## Phaeodactylum tricornutum psaC – Photosystem I iron-sulfur center [A0T0L2]

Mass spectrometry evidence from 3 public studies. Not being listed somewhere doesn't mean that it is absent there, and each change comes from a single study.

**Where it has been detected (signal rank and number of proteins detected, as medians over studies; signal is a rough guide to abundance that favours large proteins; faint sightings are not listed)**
cultured cells	no. 91 of 3800 (3 studies, 48 to 2600)
cultured cells (Phaeodactylum tricornutum with Rhodophyticola sp.)	no. 2300 of 4600 (1 study)
cultured cells (Phaeodactylum tricornutum with Marinobacter sp.)	no. 2500 of 4300 (1 study)

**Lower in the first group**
Phaeodactylum tricornutum cells acclimated to medium light (200 umol photons m-2 s-1); CpFTSY knockout vs wild type, both acclimated to medium light: 4.1-fold (n=5)